# P0501G08.38-1 – WD-40 repeat protein-like, Oryza sativa [A0A0P0WVR0]

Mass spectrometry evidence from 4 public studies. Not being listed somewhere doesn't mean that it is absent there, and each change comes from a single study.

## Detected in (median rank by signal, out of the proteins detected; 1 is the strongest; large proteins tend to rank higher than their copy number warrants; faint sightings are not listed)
* cultured cells [#590 of 1900 (1 study)]
* leaf [#1600 of 7800 (3 studies, 980 to 2600)]
* seed [#2200 of 6000 (1 study)]

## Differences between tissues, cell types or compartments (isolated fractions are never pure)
* Oryza sativa; seed vs leaf: 1.5x lower (n=3)